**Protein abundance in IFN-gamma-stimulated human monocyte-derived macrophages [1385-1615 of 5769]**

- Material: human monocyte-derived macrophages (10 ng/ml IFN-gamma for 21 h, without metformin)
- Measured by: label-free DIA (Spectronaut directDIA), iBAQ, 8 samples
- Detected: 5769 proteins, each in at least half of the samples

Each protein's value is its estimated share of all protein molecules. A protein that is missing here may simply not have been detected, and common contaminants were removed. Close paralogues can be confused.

| rank | gene | share (ppm) |
| --- | --- | --- |
| 1385 | ZNF706 | 50 |
| 1386 | NIBAN1 | 49 |
| 1387 | CPSF6 | 49 |
| 1388 | SH3GLB1 | 49 |
| 1389 | SWAP70 | 49 |
| 1390 | SUGT1 | 49 |
| 1391 | PCNP | 49 |
| 1392 | MAGT1 | 49 |
| 1393 | API5 | 49 |
| 1394 | SGTB | 49 |
| 1395 | XPO1 | 49 |
| 1396 | ARHGAP18 | 49 |
| 1397 | PCYT1A | 49 |
| 1398 | C1QB | 49 |
| 1399 | CPNE3 | 49 |
| 1400 | SYPL1 | 49 |
| 1401 | DOK2 | 49 |
| 1402 | RALA | 49 |
| 1403 | EIF3H | 49 |
| 1404 | SRSF5 | 49 |
| 1405 | RHEB | 48 |
| 1406 | ACP5 | 48 |
| 1407 | SKAP2 | 48 |
| 1408 | TSN | 48 |
| 1409 | NCKAP1L | 48 |
| 1410 | TIMM8A | 48 |
| 1411 | VAC14 | 48 |
| 1412 | SRPRA | 48 |
| 1413 | LBR | 48 |
| 1414 | RAB12 | 48 |
| 1415 | STAT2 | 48 |
| 1416 | BLOC1S2 | 48 |
| 1417 | PGM1 | 48 |
| 1418 | VTI1B | 48 |
| 1419 | RAB22A | 48 |
| 1420 | SEC23A | 47 |
| 1421 | KLC1 | 47 |
| 1422 | MAP2K1 | 47 |
| 1423 | BTF3L4 | 47 |
| 1424 | PTPA | 47 |
| 1425 | ARHGEF2 | 47 |
| 1426 | RNF213 | 47 |
| 1427 | KCNAB2 | 47 |
| 1428 | PRCP | 47 |
| 1429 | UQCR10 | 47 |
| 1430 | OLA1 | 47 |
| 1431 | CMTM6 | 47 |
| 1432 | SLC16A3 | 47 |
| 1433 | PPP3CA | 47 |
| 1434 | PTGR1 | 47 |
| 1435 | NDUFB8 | 47 |
| 1436 | TM9SF2 | 47 |
| 1437 | TOP1 | 47 |
| 1438 | ACSL5 | 46 |
| 1439 | GGH | 46 |
| 1440 | SORD | 46 |
| 1441 | RTRAF | 46 |
| 1442 | NDUFB9 | 46 |
| 1443 | EDF1 | 46 |
| 1444 | SLC30A7 | 46 |
| 1445 | CHORDC1 | 46 |
| 1446 | PITHD1 | 46 |
| 1447 | CRK | 46 |
| 1448 | SCCPDH | 46 |
| 1449 | BCAT1 | 46 |
| 1450 | TRIM21 | 46 |
| 1451 | BIN2 | 46 |
| 1452 | CPOX | 46 |
| 1453 | PCYOX1 | 46 |
| 1454 | EVI2B | 46 |
| 1455 | CREB1 | 46 |
| 1456 | DCK | 46 |
| 1457 | WBP2 | 45 |
| 1458 | SF3A1 | 45 |
| 1459 | NUMB | 45 |
| 1460 | LSM7 | 45 |
| 1461 | CHMP3 | 45 |
| 1462 | PYM1 | 45 |
| 1463 | AHCYL1 | 45 |
| 1464 | HLA-H | 45 |
| 1465 | CA2 | 45 |
| 1466 | SEC23B | 45 |
| 1467 | CAMK1 | 45 |
| 1468 | PLBD1 | 45 |
| 1469 | AK4 | 45 |
| 1470 | DUSP23 | 45 |
| 1471 | SLC25A1 | 45 |
| 1472 | TRA2A | 45 |
| 1473 | PNPO | 45 |
| 1474 | TOMM6 | 45 |
| 1475 | PLOD1 | 45 |
| 1476 | PHPT1 | 44 |
| 1477 | MOGS | 44 |
| 1478 | SLC25A13 | 44 |
| 1479 | TUBA1C | 44 |
| 1480 | SF3A3 | 44 |
| 1481 | TIMM9 | 44 |
| 1482 | SACM1L | 44 |
| 1483 | TMA7 | 44 |
| 1484 | HMGB3 | 44 |
| 1485 | ITGA5 | 44 |
| 1486 | TPP2 | 44 |
| 1487 | ACBD3 | 44 |
| 1488 | BZW1 | 44 |
| 1489 | MAPK14 | 44 |
| 1490 | LSS | 44 |
| 1491 | COX6A1 | 44 |
| 1492 | LXN | 44 |
| 1493 | AP1G1 | 44 |
| 1494 | SLC31A1 | 44 |
| 1495 | DPM1 | 43 |
| 1496 | LSM4 | 43 |
| 1497 | BST1 | 43 |
| 1498 | ALDH16A1 | 43 |
| 1499 | SNAP29 | 43 |
| 1500 | PPIH | 43 |
| 1501 | VARS1 | 43 |
| 1502 | LLPH | 43 |
| 1503 | LGALS3BP | 43 |
| 1504 | SNX9 | 43 |
| 1505 | CSE1L | 43 |
| 1506 | AP3S1 | 43 |
| 1507 | VAV1 | 43 |
| 1508 | APOE | 43 |
| 1509 | TARS1 | 43 |
| 1510 | NDUFS6 | 43 |
| 1511 | LRPPRC | 43 |
| 1512 | SEC24C | 43 |
| 1513 | STT3B | 43 |
| 1514 | IARS2 | 43 |
| 1515 | GLS | 43 |
| 1516 | SRP72 | 43 |
| 1517 | ERGIC1 | 43 |
| 1518 | CTSK | 42 |
| 1519 | GLMP | 42 |
| 1520 | FCGR3A | 42 |
| 1521 | NLN | 42 |
| 1522 | MYCBP | 42 |
| 1523 | VPS4B | 42 |
| 1524 | DPM3 | 42 |
| 1525 | SELENOF | 42 |
| 1526 | COPS4 | 42 |
| 1527 | RUFY1 | 42 |
| 1528 | MYO1E | 42 |
| 1529 | GMPPB | 42 |
| 1530 | UPF2 | 42 |
| 1531 | ITGAV | 42 |
| 1532 | LST1 | 42 |
| 1533 | NCLN | 42 |
| 1534 | DERL1 | 42 |
| 1535 | SYNJ2BP | 42 |
| 1536 | MGAT1 | 41 |
| 1537 | NIPSNAP2 | 41 |
| 1538 | PARP9 | 41 |
| 1539 | SEC11C | 41 |
| 1540 | POTEI | 41 |
| 1541 | EML4 | 41 |
| 1542 | PTGS1 | 41 |
| 1543 | ADK | 41 |
| 1544 | SEC13 | 41 |
| 1545 | CSNK2A1 | 41 |
| 1546 | TUBA4A | 41 |
| 1547 | ELMO2 | 41 |
| 1548 | C1QA | 41 |
| 1549 | SNRNP40 | 41 |
| 1550 | STAT5A | 41 |
| 1551 | LRRC47 | 41 |
| 1552 | RAB27A | 41 |
| 1553 | MAGOHB | 41 |
| 1554 | ARHGEF1 | 40 |
| 1555 | BST2 | 40 |
| 1556 | ADAR | 40 |
| 1557 | ARSB | 40 |
| 1558 | NDUFB3 | 40 |
| 1559 | MAP7D1 | 40 |
| 1560 | FNBP1 | 40 |
| 1561 | CHMP6 | 40 |
| 1562 | NSDHL | 40 |
| 1563 | LUC7L2 | 40 |
| 1564 | DDAH2 | 40 |
| 1565 | HCST | 40 |
| 1566 | ATP2B1 | 40 |
| 1567 | LYRM7 | 40 |
| 1568 | SCFD1 | 40 |
| 1569 | ARPP19 | 40 |
| 1570 | HIBADH | 40 |
| 1571 | TMX3 | 40 |
| 1572 | SRSF11 | 40 |
| 1573 | TOMM70 | 40 |
| 1574 | PURA | 40 |
| 1575 | HVCN1 | 40 |
| 1576 | CAPRIN1 | 40 |
| 1577 | IFIH1 | 39 |
| 1578 | FCGR1A | 39 |
| 1579 | SGSH | 39 |
| 1580 | PTPRJ | 39 |
| 1581 | ARHGAP4 | 39 |
| 1582 | UBXN1 | 39 |
| 1583 | CHMP2A | 39 |
| 1584 | THRAP3 | 39 |
| 1585 | PSMD5 | 39 |
| 1586 | LPCAT2 | 39 |
| 1587 | GRPEL1 | 39 |
| 1588 | ATP13A1 | 39 |
| 1589 | ATP1B1 | 39 |
| 1590 | PARVG | 39 |
| 1591 | SAR1B | 39 |
| 1592 | SF3B1 | 39 |
| 1593 | CCDC124 | 38 |
| 1594 | CRYZ | 38 |
| 1595 | APBB1IP | 38 |
| 1596 | NOP10 | 38 |
| 1597 | CLCN7 | 38 |
| 1598 | FUNDC2 | 38 |
| 1599 | SMS | 38 |
| 1600 | ORMDL1 | 38 |
| 1601 | STOML2 | 38 |
| 1602 | PDE6D | 38 |
| 1603 | PREP | 38 |
| 1604 | CD63 | 38 |
| 1605 | TMED4 | 38 |
| 1606 | GORASP2 | 38 |
| 1607 | STING1 | 38 |
| 1608 | PLGRKT | 37 |
| 1609 | APIP | 37 |
| 1610 | CCDC22 | 37 |
| 1611 | CARM1 | 37 |
| 1612 | CLNS1A | 37 |
| 1613 | NECTIN2 | 37 |
| 1614 | GSDME | 37 |
| 1615 | COPS6 | 37 |